# UPF0312 protein PA14_05510 (PA14_05510), Pseudomonas aeruginosa

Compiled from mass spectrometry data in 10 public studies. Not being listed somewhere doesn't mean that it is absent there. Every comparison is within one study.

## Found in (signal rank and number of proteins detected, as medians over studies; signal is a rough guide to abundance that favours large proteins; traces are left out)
- pellicle biofilm | #49 of 1800 (1 study)
- cultured cells | #87 of 2500 (8 studies, middle half 57 to 120)

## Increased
- Pseudomonas aeruginosa PA14 liquid cultures; 6 h vs 1 h of growth: 3.1-fold (n=4)

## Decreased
- Pseudomonas aeruginosa PA14 cultures; SsoPox W263I lactonase vs inactive SsoPox 5A8: 4.4-fold (n=4)
- Pseudomonas aeruginosa PA14 cultures; GcL lactonase vs inactive SsoPox 5A8: 4.2-fold (n=4)
- Pseudomonas aeruginosa PA14 cultures; SsoPox W263I plus GcL lactonases vs inactive SsoPox 5A8: 3.7-fold (n=4)
- Pseudomonas aeruginosa UCBPP-PA14 cells in MOPS minimal medium; nutrient-replete growth vs 48 h nitrogen starvation: 2.2-fold (n=4)